U1 small nuclear ribonucleoprotein A (U1A), Arabidopsis thaliana

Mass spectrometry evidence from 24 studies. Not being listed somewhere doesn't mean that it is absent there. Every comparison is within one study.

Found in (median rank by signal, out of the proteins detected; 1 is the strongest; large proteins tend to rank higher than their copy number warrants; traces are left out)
- embryo  rank 310 of 1900 (1 study)
- mature pollen  rank 1500 of 3700 (1 study)
- whole plant  rank 3200 of 8500 (2 studies, 2800 to 3600)
- shoot  rank 2800 of 6000 (3 studies, 960 to 3700)
- root  rank 3300 of 7100 (4 studies, 670 to 4400)
- seedling  rank 3100 of 5800 (7 studies, 1700 to 3700)
- rosette  rank 2800 of 4600 (2 studies, 2400 to 3200)
- leaf  rank 2700 of 4000 (2 studies, 2500 to 2900)
- seed  rank 4200 of 7800 (1 study)

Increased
- imbibed (48 h) vs after-ripened seeds, monosomal fraction [seeds of Arabidopsis thaliana accession Cvi-0]: 3-fold (n=3)
- nitrogen starvation vs control with nitrogen [Arabidopsis thaliana Col-0 plants]: 2.1-fold (n=4)
- nitrogen starvation vs control with nitrogen, in atg5 knockout [Arabidopsis thaliana plants]: 2.8-fold (n=4)

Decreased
- nitrogen starvation vs control with nitrogen, in atg7 knockout [Arabidopsis thaliana plants]: 2.3-fold (n=4)
- nitrogen starvation vs control with nitrogen, in atg8 nine-gene mutant [Arabidopsis thaliana plants]: 2.2-fold (n=4)

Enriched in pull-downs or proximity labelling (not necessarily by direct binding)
- AtGRP7 RNA-bait pull-down vs empty beads [pull-downs with beads from nucleoplasmic protein extract of Arabidopsis thaliana]: 4.9-fold (n=4)
- U1 snRNA pull-down vs lacZ control oligonucleotide [formaldehyde-crosslinked seedlings of Arabidopsis thaliana, snRNA pull-downs with biotinylated antisense oligonucleotides]: quantified only in U1 snRNA (n=3)
- pri-miR159a stem-loop RNA pull-down vs empty beads [streptavidin bead pull-downs of nucleoplasmic extracts from aerial parts of 14-day-old Arabidopsis thaliana Col-0 plants]: 28-fold (n=4)